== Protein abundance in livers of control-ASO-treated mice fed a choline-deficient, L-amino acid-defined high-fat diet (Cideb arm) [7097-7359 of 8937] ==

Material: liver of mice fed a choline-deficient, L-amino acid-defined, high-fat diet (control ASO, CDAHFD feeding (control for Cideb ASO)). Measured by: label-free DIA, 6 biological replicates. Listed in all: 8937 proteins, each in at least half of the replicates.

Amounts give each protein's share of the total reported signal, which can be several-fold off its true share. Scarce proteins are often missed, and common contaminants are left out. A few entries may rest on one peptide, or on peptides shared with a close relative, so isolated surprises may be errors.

• Slc13a3, Na(+)/dicarboxylate cotransporter 3 — 1.8 ppm
• Marf1, Meiosis regulator and mRNA stability factor 1 — 1.8 ppm
• Sesn2, Sestrin-2 — 1.8 ppm
• Fzd7/Fzd1/Fzd2, Frizzled-7 — 1.8 ppm
• Eln, Elastin — 1.8 ppm, detected in 3 of 6
• Ino80, Chromatin-remodeling ATPase INO80 — 1.8 ppm
• Susd6, Sushi domain-containing protein 6 — 1.8 ppm, detected in 5 of 6
• Adck2, Uncharacterized aarF domain-containing protein kinase 2 — 1.8 ppm
• Rnf169, E3 ubiquitin-protein ligase RNF169 — 1.8 ppm
• Kbtbd7, Kelch repeat and BTB (POZ) domain containing 7 — 1.8 ppm
• Recql, ATP-dependent DNA helicase Q1 — 1.8 ppm
• Pde4c, 3',5'-cyclic-AMP phosphodiesterase 4C — 1.8 ppm
• Llgl1, Lethal(2) giant larvae protein homolog 1 — 1.8 ppm
• Ncoa1, Nuclear receptor coactivator 1 — 1.8 ppm
• Btnl9, Butyrophilin-like protein 9 — 1.8 ppm
• Gfod2, Glucose-fructose oxidoreductase domain-containing protein 2 — 1.8 ppm, detected in 4 of 6
• Zscan26, Zinc finger and SCAN domain-containing protein 26 — 1.7 ppm
• Dhx34, Probable ATP-dependent RNA helicase DHX34 — 1.7 ppm
• Tspan4, Tetraspanin-4 — 1.7 ppm
• Clec12a, C-type lectin domain family 12 member A — 1.7 ppm
• Rsrp1, Arginine/serine-rich protein 1 — 1.7 ppm
• Zcchc17, Zinc finger CCHC domain-containing protein 17 — 1.7 ppm
• Gemin6, Gem-associated protein 6 — 1.7 ppm
• Q9CWB7, Glutaredoxin-like protein C5orf63 homolog — 1.7 ppm
• Ogfod2, 2-oxoglutarate and iron-dependent oxygenase domain-containing protein 2 — 1.7 ppm
• Srcap, Snf2-related CREBBP activator protein — 1.7 ppm
• Fam13a, Protein FAM13A — 1.7 ppm
• Ccn2, CCN family member 2 — 1.7 ppm
• Dnajc12, DnaJ homolog subfamily C member 12 — 1.7 ppm
• Fam20b, Glycosaminoglycan xylosylkinase — 1.7 ppm, detected in 5 of 6
• Tpgs1, Tubulin polyglutamylase complex subunit 1 — 1.7 ppm
• Rtp3, Receptor-transporting protein 3 — 1.7 ppm
• Ptprm, Receptor-type tyrosine-protein phosphatase mu — 1.7 ppm
• Nphp3, Nephrocystin-3 — 1.7 ppm
• Grpel2, GrpE protein homolog 2, mitochondrial — 1.7 ppm
• Zeb2, Zinc finger E-box-binding homeobox 2 — 1.7 ppm
• Cdc42bpg, Serine/threonine-protein kinase MRCK gamma — 1.7 ppm
• Gpn3, GPN-loop GTPase 3 — 1.7 ppm
• Rsrc2, Arginine/serine-rich coiled-coil protein 2 — 1.7 ppm
• Igkv9-124, Immunoglobulin kappa chain variable 9-124 — 1.7 ppm
• Cyth3, Cytohesin-3 — 1.7 ppm
• Fsaf1, 40S small subunit processome assembly factor 1 — 1.7 ppm
• Pcyox1l, Prenylcysteine oxidase 1-like — 1.7 ppm
• Haus5, HAUS augmin-like complex subunit 5 — 1.7 ppm
• Fhip1b, FHF complex subunit HOOK-interacting protein 1B — 1.7 ppm
• Nemp1, Nuclear envelope integral membrane protein 1 — 1.7 ppm, detected in 5 of 6
• Rab40c, Ras-related protein Rab-40C — 1.7 ppm, detected in 5 of 6
• Myzap, Myocardial zonula adherens protein — 1.7 ppm
• Cdan1, Codanin-1 — 1.7 ppm
• Trim30a, Tripartite motif-containing protein 30A — 1.7 ppm
• Ttc5, Tetratricopeptide repeat protein 5 — 1.7 ppm
• Mpg, DNA-3-methyladenine glycosylase — 1.7 ppm
• Cnnm4, Metal transporter CNNM4 — 1.7 ppm
• Slfn1, Schlafen family member 1 — 1.7 ppm
• Pcnt, Pericentrin — 1.7 ppm
• Kdr, Vascular endothelial growth factor receptor 2 — 1.7 ppm
• Med13, Mediator of RNA polymerase II transcription subunit 13 — 1.7 ppm
• Arhgap24, Rho GTPase-activating protein 24 — 1.7 ppm
• Unc13d, Protein unc-13 homolog D — 1.7 ppm
• Abt1, Activator of basal transcription 1 — 1.7 ppm
• Tgfbr3, Transforming growth factor beta receptor type 3 — 1.7 ppm
• Rpusd3, Mitochondrial mRNA pseudouridine synthase Rpusd3 — 1.7 ppm
• Rpap2, Putative RNA polymerase II subunit B1 CTD phosphatase Rpap2 — 1.7 ppm
• D8Ertd738e, Leydig cell tumor 10 kDa protein homolog — 1.7 ppm, detected in 5 of 6
• Ablim2, Actin-binding LIM protein 2 — 1.7 ppm
• Znf346, Zinc finger protein 346 — 1.7 ppm
• Srebf2, Sterol regulatory element-binding protein 2 — 1.7 ppm
• Arl13b, ADP-ribosylation factor-like protein 13B — 1.7 ppm, detected in 5 of 6
• Nol3, Nucleolar protein 3 — 1.7 ppm
• Foxa1, Hepatocyte nuclear factor 3-alpha — 1.7 ppm
• Bag2, BAG family molecular chaperone regulator 2 — 1.7 ppm
• Arel1, Apoptosis-resistant E3 ubiquitin protein ligase 1 — 1.7 ppm
• Tk1, Thymidine kinase, cytosolic — 1.7 ppm
• Borcs7, BLOC-1-related complex subunit 7 — 1.7 ppm
• Ighv10-3, Immunoglobulin heavy variable V10-3 — 1.7 ppm
• Yju2, Splicing factor YJU2 — 1.7 ppm
• Nudt1, Oxidized purine nucleoside triphosphate hydrolase — 1.7 ppm
• Nom1, Nucleolar MIF4G domain-containing protein 1 — 1.7 ppm
• Plekha3, Pleckstrin homology domain-containing family A member 3 — 1.7 ppm, detected in 5 of 6
• Igsf8, Immunoglobulin superfamily member 8 — 1.7 ppm
• Men1, Menin — 1.7 ppm
• Prpf18, Pre-mRNA-splicing factor 18 — 1.7 ppm
• Shld1, Shieldin complex subunit 1 — 1.7 ppm
• Kat5, Histone acetyltransferase KAT5 — 1.7 ppm, detected in 5 of 6
• Sarg, Specifically androgen-regulated gene protein — 1.7 ppm
• Slc25a28, Mitoferrin-2 — 1.7 ppm
• Nrm, Nurim — 1.7 ppm
• Loxl4, Lysyl oxidase homolog 4 — 1.7 ppm
• Fbxo31, F-box only protein 31 — 1.7 ppm
• Aff4, AF4/FMR2 family member 4 — 1.7 ppm
• Flcn, Folliculin — 1.7 ppm
• Hspbap1, HSPB1-associated protein 1 — 1.7 ppm
• Sgf29, SAGA-associated factor 29 — 1.7 ppm
• Spata2l, Spermatogenesis-associated protein 2-like protein — 1.7 ppm
• Slc41a3, Solute carrier family 41 member 3 — 1.6 ppm
• Atp6v0d2, V-type proton ATPase subunit d 2 — 1.6 ppm
• Mob3a, MOB kinase activator 3A — 1.6 ppm
• Ntaq1, Protein N-terminal glutamine amidohydrolase — 1.6 ppm, detected in 4 of 6
• Ap3m2, AP-3 complex subunit mu-2 — 1.6 ppm, detected in 5 of 6
• Nek1, Serine/threonine-protein kinase Nek1 — 1.6 ppm
• Ank2, Ankyrin-2 — 1.6 ppm
• Sfn, 14-3-3 protein sigma — 1.6 ppm
• Micall1, MICAL-like protein 1 — 1.6 ppm
• Synm, Synemin — 1.6 ppm
• Fes, Tyrosine-protein kinase Fes/Fps — 1.6 ppm
• Msln, Mesothelin — 1.6 ppm
• Tyw3, tRNA wybutosine-synthesizing protein 3 homolog — 1.6 ppm
• Phc3, Polyhomeotic-like protein 3 — 1.6 ppm
• Slc7a8, Large neutral amino acids transporter small subunit 2 — 1.6 ppm
• Ercc4, DNA repair endonuclease XPF — 1.6 ppm
• Taf6l, TAF6-like RNA polymerase II p300/CBP-associated factor-associated factor 65 kDa subunit 6L — 1.6 ppm
• Alox5ap, Arachidonate 5-lipoxygenase-activating protein — 1.6 ppm, detected in 3 of 6
• 2200002D01Rik, RIKEN cDNA 2200002D01 gene — 1.6 ppm
• Ankrd50, Ankyrin repeat domain 50 — 1.6 ppm
• Serpina3f, Serine protease inhibitor A3F — 1.6 ppm
• Tfe3, Transcription factor E3 — 1.6 ppm, detected in 5 of 6
• Ctse, Cathepsin E — 1.6 ppm, detected in 3 of 6
• Ndfip2, NEDD4 family-interacting protein 2 — 1.6 ppm
• Cblc, E3 ubiquitin-protein ligase CBL-C — 1.6 ppm
• Msl1, Male-specific lethal 1 homolog — 1.6 ppm, detected in 4 of 6
• Derpc, Decreased expression in renal and prostate cancer protein — 1.6 ppm
• Jak2, Tyrosine-protein kinase JAK2 — 1.6 ppm
• Get1, Guided entry of tail-anchored proteins factor 1 — 1.6 ppm
• Dna2, DNA replication ATP-dependent helicase/nuclease DNA2 — 1.6 ppm
• Polr3k, DNA-directed RNA polymerase III subunit RPC10 — 1.6 ppm
• Kifc3, Kinesin-like protein KIFC3 — 1.6 ppm
• Osbpl3, Oxysterol-binding protein-related protein 3 — 1.6 ppm
• Tfdp1, Transcription factor Dp-1 — 1.6 ppm, detected in 5 of 6
• Slc2a3, Solute carrier family 2, facilitated glucose transporter member 3 — 1.6 ppm
• Shprh, E3 ubiquitin-protein ligase SHPRH — 1.6 ppm
• Med9, Mediator of RNA polymerase II transcription subunit 9 — 1.6 ppm
• Glt8d1, Glycosyltransferase 8 domain-containing protein 1 — 1.6 ppm
• Igfbp3, Insulin-like growth factor-binding protein 3 — 1.6 ppm
• Bach1, Transcription regulator protein BACH1 — 1.6 ppm
• Pacc1, Proton-activated chloride channel — 1.6 ppm
• Trpv2, Transient receptor potential cation channel subfamily V member 2 — 1.6 ppm
• Med27, Mediator of RNA polymerase II transcription subunit 27 — 1.6 ppm
• Rnf220, E3 ubiquitin-protein ligase Rnf220 — 1.6 ppm
• Rnf39, Ring finger protein 39 — 1.6 ppm, detected in 5 of 6
• Trim11, E3 ubiquitin-protein ligase TRIM11 — 1.6 ppm, detected in 5 of 6
• Ino80b, INO80 complex subunit B — 1.6 ppm
• C1qtnf5, Complement C1q tumor necrosis factor-related protein 5 — 1.6 ppm
• Ccdc117, Coiled-coil domain-containing protein 117 — 1.6 ppm
• Tada2b, Transcriptional adaptor 2B — 1.6 ppm
• Cwc25, Pre-mRNA-splicing factor CWC25 homolog — 1.6 ppm
• Uchl1, Ubiquitin carboxyl-terminal hydrolase isozyme L1 — 1.6 ppm
• Zfyve27, Protrudin — 1.6 ppm
• Ercc5, DNA excision repair protein ERCC-5 — 1.6 ppm
• Dhps, Deoxyhypusine synthase — 1.6 ppm
• Rufy2, RUN and FYVE domain-containing protein 2 — 1.6 ppm
• Elovl1, Very long chain fatty acid elongase 1 — 1.6 ppm
• Tead1, Transcriptional enhancer factor TEF-1 — 1.6 ppm
• Dnmt3a, DNA (cytosine-5)-methyltransferase 3A — 1.6 ppm
• Map3k11, Mitogen-activated protein kinase kinase kinase 11 — 1.6 ppm
• Msl2, E3 ubiquitin-protein ligase MSL2 — 1.6 ppm, detected in 5 of 6
• Gskip, GSK3B-interacting protein — 1.6 ppm
• Ddx54, ATP-dependent RNA helicase DDX54 — 1.6 ppm
• Phf8, Histone lysine demethylase PHF8 — 1.6 ppm
• Rell1, RELT-like protein 1 — 1.6 ppm
• Rbm15b, Putative RNA-binding protein 15B — 1.6 ppm
• Q9CX25, Uncharacterized protein C10orf143 homolog — 1.6 ppm
• Rragd, Ras-related GTP-binding protein D — 1.6 ppm
• Whamm, WASP homolog-associated protein with actin, membranes and microtubules — 1.6 ppm
• Tspan8, Tetraspanin-8 — 1.6 ppm
• Dok3, Docking protein 3 — 1.6 ppm
• Rnasel, 2-5A-dependent ribonuclease — 1.6 ppm
• Med6, Mediator of RNA polymerase II transcription subunit 6 — 1.6 ppm
• Fbxl18, F-box and leucine-rich repeat protein 18 — 1.6 ppm
• Fitm1, Fat storage-inducing transmembrane protein 1 — 1.6 ppm
• Itga4, Integrin alpha-4 — 1.6 ppm
• Dennd1b, DENN domain-containing protein 1B — 1.6 ppm
• Pinx1, PIN2/TERF1-interacting telomerase inhibitor 1 — 1.6 ppm
• Ihh, Indian hedgehog protein — 1.6 ppm
• Atp13a3, Polyamine-transporting ATPase 13A3 — 1.6 ppm
• Tti2, TELO2-interacting protein 2 — 1.6 ppm
• Fnip1, Folliculin-interacting protein 1 — 1.6 ppm
• Amn1, Protein AMN1 homolog — 1.6 ppm
• Pus3, tRNA pseudouridine(38/39) synthase — 1.6 ppm, detected in 5 of 6
• Epg5, Ectopic P granules protein 5 homolog — 1.6 ppm
• N4bp1, NEDD4-binding protein 1 — 1.6 ppm
• Mustn1, Musculoskeletal embryonic nuclear protein 1 — 1.6 ppm
• Pias1, E3 SUMO-protein ligase PIAS1 — 1.6 ppm
• 1700009N14Rik, GTP-binding nuclear protein Ran — 1.6 ppm, detected in 5 of 6
• Pdss2, All trans-polyprenyl-diphosphate synthase PDSS2 — 1.6 ppm
• Hace1, E3 ubiquitin-protein ligase HACE1 — 1.6 ppm
• Josd2, Josephin-2 — 1.6 ppm
• Pomk, Protein O-mannose kinase — 1.6 ppm
• Khdc4, KH homology domain-containing protein 4 — 1.5 ppm
• Rrm2/Rrm2b, Ribonucleoside-diphosphate reductase subunit M2 — 1.5 ppm
• Cyp2d40, Cytochrome P450, family 2, subfamily d, polypeptide 40 — 1.5 ppm, detected in 4 of 6
• Mad2l1bp, MAD2L1-binding protein — 1.5 ppm
• R3hdm1, R3H domain containing 1 — 1.5 ppm
• Lrrc20, Leucine-rich repeat-containing protein 20 — 1.5 ppm
• Mterf3, Transcription termination factor 3, mitochondrial — 1.5 ppm
• Rsrc1, Serine/Arginine-related protein 53 — 1.5 ppm
• Ankh, Mineralization regulator ANKH — 1.5 ppm
• Nrxn1, Neurexin-1 — 1.5 ppm
• Shld2, Shieldin complex subunit 2 — 1.5 ppm, detected in 5 of 6
• Dgka, Diacylglycerol kinase alpha — 1.5 ppm
• Dennd11, DENN domain-containing protein 11 — 1.5 ppm
• Mafb, Transcription factor MafB — 1.5 ppm
• Ighv1-26, Ig heavy chain V region MOPC 104E — 1.5 ppm
• Sms, Spermine synthase — 1.5 ppm, detected in 3 of 6
• Prtn3, Myeloblastin — 1.5 ppm, detected in 5 of 6
• Spty2d1, Protein SPT2 homolog — 1.5 ppm
• Uimc1, BRCA1-A complex subunit RAP80 — 1.5 ppm
• Tbc1d7, TBC1 domain family member 7 — 1.5 ppm
• Leng9, Leukocyte receptor cluster member 9 — 1.5 ppm
• Rnd3, Rho-related GTP-binding protein RhoE — 1.5 ppm
• Dnase2b, Deoxyribonuclease-2-beta — 1.5 ppm
• Mbtd1, MBT domain-containing protein 1 — 1.5 ppm
• Map2, Microtubule-associated protein 2 — 1.5 ppm
• Nab1, NGFI-A-binding protein 1 — 1.5 ppm
• Cdk10, Cyclin-dependent kinase 10 — 1.5 ppm
• Dhdds, Dehydrodolichyl diphosphate synthase complex subunit Dhdds — 1.5 ppm
• Hhex, Hematopoietically-expressed homeobox protein Hhex — 1.5 ppm
• Btbd1, BTB/POZ domain-containing protein 1 — 1.5 ppm, detected in 5 of 6
• Atg14, Beclin 1-associated autophagy-related key regulator — 1.5 ppm
• Znf524, Zinc finger protein 524 — 1.5 ppm
• Sgce, Epsilon-sarcoglycan — 1.5 ppm
• Jmy, Junction-mediating and -regulatory protein — 1.5 ppm
• Ankrd52, Serine/threonine-protein phosphatase 6 regulatory ankyrin repeat subunit C — 1.5 ppm
• Surf2, Surfeit locus protein 2 — 1.5 ppm
• Nipa1, Magnesium transporter NIPA1 — 1.5 ppm, detected in 5 of 6
• Rad1, Cell cycle checkpoint protein RAD1 — 1.5 ppm
• Lratd2, LRAT domain containing 1 — 1.5 ppm
• Zdhhc21, Palmitoyltransferase ZDHHC21 — 1.5 ppm
• Acbd4, Acyl-Coenzyme A binding domain containing 4 — 1.5 ppm
• Cpne8, Copine-8 — 1.5 ppm
• Siah2, E3 ubiquitin-protein ligase SIAH2 — 1.5 ppm
• Actr5, Actin-related protein 5 — 1.5 ppm
• Slc6a9, Sodium- and chloride-dependent glycine transporter 1 — 1.5 ppm
• Ndufb11, NADH dehydrogenase [ubiquinone] 1 beta subcomplex subunit 11, mitochondrial — 1.5 ppm
• Nol12, Nucleolar protein 12 — 1.5 ppm, detected in 4 of 6
• Igkv12-44, Ig kappa chain V-V region MOPC 149 — 1.5 ppm
• Mrm2, rRNA methyltransferase 2, mitochondrial — 1.5 ppm
• Polr3h, DNA-directed RNA polymerase III subunit RPC8 — 1.5 ppm
• Ccnd1, G1/S-specific cyclin-D1 — 1.5 ppm
• Imp4, U3 small nucleolar ribonucleoprotein protein IMP4 — 1.5 ppm
• N4bp2, NEDD4 binding protein 2 — 1.5 ppm
• She, SH2 domain-containing adapter protein E — 1.5 ppm, detected in 4 of 6
• Plekha1, Pleckstrin homology domain-containing family A member 1 — 1.5 ppm
• Mppe1, Metallophosphoesterase 1 — 1.5 ppm
• Dffb, DNA fragmentation factor subunit beta — 1.5 ppm
• Tada3, Transcriptional adapter 3 — 1.5 ppm
• Ces2b, Carboxylic ester hydrolase — 1.5 ppm
• Iglc3, Ig lambda-3 chain C region — 1.5 ppm
• Sbno2, Protein strawberry notch homolog 2 — 1.5 ppm
• Igkv8-24, Immunoglobulin kappa chain variable 8-24 — 1.5 ppm
• Gpatch2, G patch domain-containing protein 2 — 1.5 ppm
• Smad1/Smad9, Mothers against decapentaplegic homolog 1 — 1.5 ppm
• Gpsm2, G-protein-signaling modulator 2 — 1.5 ppm
• Zc2hc1a, Zinc finger C2HC domain-containing protein 1A — 1.5 ppm
• Ext1, Exostosin-1 — 1.5 ppm
• Eef2kmt, Protein-lysine N-methyltransferase EEF2KMT — 1.5 ppm
• Nkapd1, NKAP domain containing 1 — 1.5 ppm
• Slfn9, Schlafen family member 9 — 1.5 ppm
• Dock11, Dedicator of cytokinesis protein 11 — 1.5 ppm
• Terf2ip, Telomeric repeat-binding factor 2-interacting protein 1 — 1.5 ppm
• Abl2, Tyrosine-protein kinase ABL2 — 1.5 ppm
• Wwox, WW domain-containing oxidoreductase — 1.5 ppm
• Nr1h2, Oxysterols receptor LXR-beta — 1.5 ppm, detected in 5 of 6
• Manbal, Protein MANBAL — 1.5 ppm